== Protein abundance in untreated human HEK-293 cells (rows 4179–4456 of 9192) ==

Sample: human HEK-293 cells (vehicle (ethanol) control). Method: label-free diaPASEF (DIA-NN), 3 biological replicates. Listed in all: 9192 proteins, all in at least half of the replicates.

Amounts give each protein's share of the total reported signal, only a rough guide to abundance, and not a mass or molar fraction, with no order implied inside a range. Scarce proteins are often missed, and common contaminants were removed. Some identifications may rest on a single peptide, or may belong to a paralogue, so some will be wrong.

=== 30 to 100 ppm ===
  Alpha-1B-glycoprotein (A1BG)
  4-aminobutyrate aminotransferase, mitochondrial (ABAT)
  ATP-dependent translocase ABCB1 (ABCB1)
  Short-chain specific acyl-CoA dehydrogenase, mitochondrial (ACADS)
  Arf-GAP with coiled-coil, ANK repeat and PH domain-containing protein 2 (ACAP2)
  Actin-related protein 6 (ACTR6)
  A disintegrin and metalloproteinase with thrombospondin motifs 16 (ADAMTS16)
  ATPase family gene 2 protein homolog A (AFG2A)
  1-acyl-sn-glycerol-3-phosphate acyltransferase beta (AGPAT2)
  Agrin (AGRN)
  Adenylate kinase isoenzyme 6 (AK6)
  A-kinase anchor protein 9 (AKAP9)
  Chitobiosyldiphosphodolichol beta-mannosyltransferase (ALG1)
  Dolichyl pyrophosphate Man9GlcNAc2 alpha-1,3-glucosyltransferase (ALG6)
  Ankyrin-2 (ANK2)
  Serine/threonine-protein phosphatase 6 regulatory ankyrin repeat subunit C (ANKRD52)
  Anillin (ANLN)
  AP-1 complex subunit gamma-like 2 (AP1G2)
  Adenomatous polyposis coli protein (APC)
  Brefeldin A-inhibited guanine nucleotide-exchange protein 1 (ARFGEF1)
  Arfaptin-2 (ARFIP2)
  Rho GTPase-activating protein 5 (ARHGAP5)
  Arpin (ARPIN)
  Arginyl-tRNA--protein transferase 1 (ATE1)
  Ubiquitin-like protein ATG12 (ATG12)
  V-type proton ATPase 16 kDa proteolipid subunit c (ATP6V0C)
  Ataxin-3 (ATXN3)
  Aurora kinase A (AURKA)
  Biogenesis of lysosome-related organelles complex 1 subunit 2 (BLOC1S2)
  Polycomb complex protein BMI-1 (BMI1)
  Bromodomain-containing protein 8 (BRD8)
  BUD13 homolog (BUD13)
  Protein Njmu-R1 (C17orf75)
  Nuclear nucleic acid-binding protein C1D (C1D)
  Caveolin-1 (CAV1)
  E3 ubiquitin-protein ligase Hakai (CBLL1)
  Chromobox protein homolog 2 (CBX2)
  Chromobox protein homolog 8 (CBX8)
  Coiled-coil domain-containing protein 134 (CCDC134)
  Cyclin-dependent kinase 2-associated protein 1 (CDK2AP1)
  Cyclin-dependent kinase 9 (CDK9)
  Phosphatidate cytidylyltransferase 2 (CDS2)
  Centromere protein H (CENPH)
  Cilia- and flagella-associated protein 36 (CFAP36)
  Rab proteins geranylgeranyltransferase component A 2 (CHML)
  CBY1-interacting BAR domain-containing protein 1 (CIBAR1)
  Bis(monoacylglycero)phosphate synthase CLN5 (CLN5)
  Ceroid-lipofuscinosis neuronal protein 6 (CLN6)
  CCR4-NOT transcription complex subunit 8 (CNOT8)
  Conserved oligomeric Golgi complex subunit 6 (COG6)
  Cytochrome c oxidase assembly protein COX20, mitochondrial (COX20)
  CTD small phosphatase-like protein 2 (CTDSPL2)
  Alpha-catulin (CTNNAL1)
  Homeobox protein cut-like 1 (CUX1)
  Pre-mRNA-splicing factor CWC22 homolog (CWC22)
  CXXC-type zinc finger protein 1 (CXXC1)
  mRNA-decapping enzyme 1A (DCP1A)
  DET1- and DDB1-associated protein 1 (DDA1)
  DENN domain-containing protein 4C (DENND4C)
  Diacylglycerol kinase epsilon (DGKE)
  Deoxyguanosine kinase, mitochondrial (DGUOK)
  ATP-dependent RNA helicase DHX33 (DHX33)
  ATP-dependent RNA helicase DHX8 (DHX8)
  Myotonin-protein kinase (DMPK)
  Deoxyribonuclease-2-alpha (DNASE2)
  Cytoplasmic dynein 2 intermediate chain 2 (DYNC2I2)
  Very long chain fatty acid elongase 1 (ELOVL1)
  Echinoderm microtubule-associated protein-like 2 (EML2)
  Steroid hormone receptor ERR1 (ESRRA)
  Protein FAM118B (FAM118B)
  F-box only protein 3 (FBXO3)
  Fasciculation and elongation protein zeta-2 (FEZ2)
  FH1/FH2 domain-containing protein 1 (FHOD1)
  Forkhead box protein C1 (FOXC1)
  Folylpolyglutamate synthase, mitochondrial (FPGS)
  Tissue alpha-L-fucosidase (FUCA1)
  Frataxin, mitochondrial (FXN)
  Tyrosine-protein kinase Fyn (FYN)
  Gamma-aminobutyric acid receptor-associated protein-like 1 (GABARAPL1)
  Gigaxonin (GAN)
  2-amino-3-ketobutyrate coenzyme A ligase, mitochondrial (GCAT)
  ADP-ribosylation factor-binding protein GGA2 (GGA2)
  Alpha-galactosidase A (GLA)
  Glucocorticoid-induced transcript 1 protein (GLCCI1)
  Glycine dehydrogenase (decarboxylating), mitochondrial (GLDC)
  mRNA export factor GLE1 (GLE1)
  GPI-anchor transamidase component GPAA1 (GPAA1)
  HAUS augmin-like complex subunit 4 (HAUS4)
  HAUS augmin-like complex subunit 8 (HAUS8)
  Haloacid dehalogenase-like hydrolase domain-containing protein 3 (HDHD3)
  Hyaluronan mediated motility receptor (HMMR)
  Heat shock factor protein 1 (HSF1)
  Heat shock 70 kDa protein 12A (HSPA12A)
  Hyccin (HYCC1)
  Iron-sulfur cluster assembly factor IBA57, mitochondrial (IBA57)
  Intraflagellar transport protein 56 (IFT56)
  Phosphatidylinositol 3,4,5-trisphosphate 5-phosphatase 2 (INPPL1)
  Integrator complex subunit 10 (INTS10)
  IQ calmodulin-binding motif-containing protein 1 (IQCB1)
  E3 ubiquitin-protein ligase Itchy homolog (ITCH)
  Inositol 1,4,5-trisphosphate-gated calcium channel ITPR3 (ITPR3)
  Intersectin-1 (ITSN1)
  Junction plakoglobin (JUP)
  Histone acetyltransferase KAT8 (KAT8)
  BTB/POZ domain-containing protein KCTD15 (KCTD15)
  Kelch-like ECH-associated protein 1 (KEAP1)
  Uncharacterized protein KIAA1143 (KIAA1143)
  Kinesin-like protein KIF20A (KIF20A)
  Kinesin light chain 4 (KLC4)
  Kelch domain-containing protein 4 (KLHDC4)
  LIM domain-binding protein 1 (LDB1)
  Galectin-8 (LGALS8)
  LON peptidase N-terminal domain and RING finger protein 2 (LONRF2)
  Lysophosphatidylcholine acyltransferase 2 (LPCAT2)
  Phosphatidate phosphatase LPIN2 (LPIN2)
  Leucine-rich repeat-containing protein 41 (LRRC41)
  Mitotic spindle assembly checkpoint protein MAD2B (MAD2L2)
  Melanoma-associated antigen D1 (MAGED1)
  Dolichyl-diphosphooligosaccharide--protein glycosyltransferase subunit MAGT1 (MAGT1)
  Microtubule-associated protein 2 (MAP2)
  Mitogen-activated protein kinase kinase kinase 5 (MAP3K5)
  Mitogen-activated protein kinase 8 (MAPK8)
  Microtubule-associated protein RP/EB family member 2 (MAPRE2)
  MARVEL domain-containing protein 2 (MARVELD2)
  MAU2 chromatid cohesion factor homolog (MAU2)
  Mediator of RNA polymerase II transcription subunit 18 (MED18)
  Mediator of RNA polymerase II transcription subunit 27 (MED27)
  Melanoma inhibitory activity protein 2 (MIA2)
  MICOS complex subunit MIC10 (MICOS10)
  M-phase phosphoprotein 6 (MPHOSPH6)
  M-phase phosphoprotein 8 (MPHOSPH8)
  Microtubule cross-linking factor 1 (MTCL1)
  Transcription termination factor 3, mitochondrial (MTERF3)
  Mitochondrial fission regulator 1-like (MTFR1L)
  Phosphatidylinositol-3,5-bisphosphate 3-phosphatase MTMR6 (MTMR6)
  Diphosphomevalonate decarboxylase (MVD)
  Mevalonate kinase (MVK)
  Deubiquitinase MYSM1 (MYSM1)
  N-alpha-acetyltransferase 35, NatC auxiliary subunit (NAA35)
  H/ACA ribonucleoprotein complex non-core subunit NAF1 (NAF1)
  Nicotinate phosphoribosyltransferase (NAPRT)
  Alpha/beta-tubulin-N-acetyltransferase 9 (NAT9)
  Condensin-2 complex subunit H2 (NCAPH2)
  NCK-interacting protein with SH3 domain (NCKIPSD)
  Nucleoporin NDC1 (NDC1)
  Nectin-2 (NECTIN2)
  Ribosome quality control complex subunit NEMF (NEMF)
  Nuclear envelope integral membrane protein 1 (NEMP1)
  Nuclear factor 1 C-type (NFIC)
  Na(+)/H(+) exchange regulatory cofactor NHE-RF2 (NHERF2)
  Protein Niban 1 (NIBAN1)
  NF-kappa-B inhibitor-interacting Ras-like protein 2 (NKIRAS2)
  Nitric oxide-associated protein 1 (NOA1)
  NOP protein chaperone 1 (NOPCHAP1)
  Neurogenic locus notch homolog protein 1 (NOTCH1)
  Nuclear receptor subfamily 2 group C member 1 (NR2C1)
  Nuclear receptor 2C2-associated protein (NR2C2AP)
  Nuclear receptor-binding factor 2 (NRBF2)
  Nuclear receptor-binding protein (NRBP1)
  Cytosolic 5'-nucleotidase 3A (NT5C3A)
  U8 snoRNA-decapping enzyme (NUDT16)
  Bis(5'-nucleosyl)-tetraphosphatase [asymmetrical] (NUDT2)
  Origin recognition complex subunit 6 (ORC6)
  Protein OSCP1 (OSCP1)
  Prolyl 3-hydroxylase 3 (P3H3)
  Phosphofurin acidic cluster sorting protein 1 (PACS1)
  Polyadenylate-binding protein-interacting protein 2 (PAIP2)
  Pantothenate kinase 2, mitochondrial (PANK2)
  Poly(A) polymerase gamma (PAPOLG)
  Poly [ADP-ribose] polymerase 2 (PARP2)
  Alpha-parvin (PARVA)
  Myomegalin (PDE4DIP)
  Phosphorylase b kinase regulatory subunit alpha, liver isoform (PHKA2)
  PHD and RING finger domain-containing protein 1 (PHRF1)
  Phosphatidylinositol N-acetylglucosaminyltransferase subunit A (PIGA)
  PIH1 domain-containing protein 1 (PIH1D1)
  Plakophilin-3 (PKP3)
  Plexin-B2 (PLXNB2)
  Peptidyl-prolyl cis-trans isomerase C (PPIC)
  Protein phosphatase 1B (PPM1B)
  Lysosomal thioesterase PPT2 (PPT2)
  PR domain zinc finger protein 10 (PRDM10)
  5'-AMP-activated protein kinase catalytic subunit alpha-2 (PRKAA2)
  Protein arginine N-methyltransferase 7 (PRMT7)
  Proline-serine-threonine phosphatase-interacting protein 2 (PSTPIP2)
  Tyrosine-protein phosphatase non-receptor type 2 (PTPN2)
  Tyrosine-protein phosphatase non-receptor type 23 (PTPN23)
  Peroxisomal membrane protein 2 (PXMP2)
  Rab9 effector protein with kelch motifs (RABEPK)
  Rab GTPase-activating protein 1-like (RABGAP1L)
  Rab-like protein 3 (RABL3)
  Rac GTPase-activating protein 1 (RACGAP1)
  Probable RNA-binding protein 19 (RBM19)
  REST corepressor 3 (RCOR3)
  RAB11-binding protein RELCH (RELCH)
  Man(5)GlcNAc(2)-PP-dolichol translocation protein RFT1 (RFT1)
  Receptor-interacting serine/threonine-protein kinase 1 (RIPK1)
  E3 ubiquitin-protein transferase RMND5A (RMND5A)
  E3 ubiquitin-protein ligase RNF113A (RNF113A)
  Ribonuclease P protein subunit p14 (RPP14)
  Lysine-specific demethylase 9 (RSBN1)
  Replication termination factor 2 (RTF2)
  Reticulon-1 (RTN1)
  RUN and FYVE domain-containing protein 2 (RUFY2)
  Protein SCAF11 (SCAF11)
  Protein sel-1 homolog 1 (SEL1L)
  Protein adenylyltransferase SelO, mitochondrial (SELENOO)
  Vesicle transport protein SFT2C (SFT2D3)
  SH3 domain-binding protein 1 (SH3BP1)
  Leucine-rich repeat protein SHOC-2 (SHOC2)
  NAD-dependent protein deacylase sirtuin-5, mitochondrial (SIRT5)
  Mitochondrial 2-oxodicarboxylate carrier (SLC25A21)
  Long-chain fatty acid transport protein 2 (SLC27A2)
  Sugar phosphate exchanger 3 (SLC37A3)
  Schlafen family member 5 (SLFN5)
  SWI/SNF-related matrix-associated actin-dependent regulator of chromatin subfamily A member 2 (SMARCA2)
  Structural maintenance of chromosomes protein 5 (SMC5)
  Nonsense-mediated mRNA decay factor SMG9 (SMG9)
  Synaptosomal-associated protein 47 (SNAP47)
  snRNA-activating protein complex subunit 3 (SNAPC3)
  snRNA-activating protein complex subunit 4 (SNAPC4)
  Vinexin (SORBS3)
  Transcription factor Sp1 (SP1)
  Sperm-associated antigen 5 (SPAG5)
  Sperm-associated antigen 7 (SPAG7)
  Sin3 histone deacetylase corepressor complex component SDS3 (SUDS3)
  Pre-mRNA-splicing factor SYF2 (SYF2)
  E3 ubiquitin-protein ligase synoviolin (SYVN1)
  SUZ RNA-binding domain-containing (SZRD1)
  Transcription initiation factor TFIID subunit 1 (TAF1)
  Transcription initiation factor TFIID subunit 4 (TAF4)
  Phosphatidate cytidylyltransferase, mitochondrial (TAMM41)
  Serine/threonine-protein kinase TAO3 (TAOK3)
  Threonine--tRNA ligase 2, cytoplasmic (TARS3)
  TBC1 domain family member 9B (TBC1D9B)
  G/T mismatch-specific thymine DNA glycosylase (TDG)
  Mitochondrial import inner membrane translocase subunit Tim10 B (TIMM10B)
  TLC domain-containing protein 1 (TLCD1)
  Transmembrane protein 128 (TMEM128)
  Transmembrane protein 209 (TMEM209)
  Transmembrane protein 41B (TMEM41B)
  Tropomodulin-1 (TMOD1)
  TOM1-like protein 1 (TOM1L1)
  TOM1-like protein 2 (TOM1L2)
  Apoptosis-stimulating of p53 protein 2 (TP53BP2)
  Thiopurine S-methyltransferase (TPMT)
  Trafficking protein particle complex subunit 5 (TRAPPC5)
  Tripartite motif-containing protein 26 (TRIM26)
  Activating signal cointegrator 1 (TRIP4)
  Tetratricopeptide repeat protein 28 (TTC28)
  Tetratricopeptide repeat protein 5 (TTC5)
  TELO2-interacting protein 1 homolog (TTI1)
  Gamma-tubulin complex component 6 (TUBGCP6)
  Uveal autoantigen with coiled-coil domains and ankyrin repeats (UACA)
  Ubiquitin-conjugating enzyme E2 H (UBE2H)
  UBX domain-containing protein 6 (UBXN6)
  Ubiquitin carboxyl-terminal hydrolase 13 (USP13)
  Probable U3 small nucleolar RNA-associated protein 11 (UTP11)
  Protein VAC14 homolog (VAC14)
  Vasodilator-stimulated phosphoprotein (VASP)
  von Hippel-Lindau disease tumor suppressor (VHL)
  Spermatogenesis-defective protein 39 homolog (VIPAS39)
  Syndetin (VPS50)
  Actin-binding protein WASF2 (WASF2)
  Actin nucleation-promoting factor WASL (WASL)
  WD repeat-containing protein 44 (WDR44)
  WD repeat-containing protein 55 (WDR55)
  Integrator complex assembly factor WDR73 (WDR73)
  Xyloside xylosyltransferase 1 (XXYLT1)
  Protein YIF1A (YIF1A)
  Zinc finger C3H1 domain-containing protein (ZFC3H1)
  Zinc finger MYM-type protein 2 (ZMYM2)
  Zinc finger MYM-type protein 3 (ZMYM3)
  Zinc finger protein 460 (ZNF460)
  Zinc finger protein 593 (ZNF593)
  Zinc finger protein 655 (ZNF655)
  Box C/D snoRNA protein 1 (ZNHIT6)
  Zinc finger ZZ-type and EF-hand domain-containing protein 1 (ZZEF1)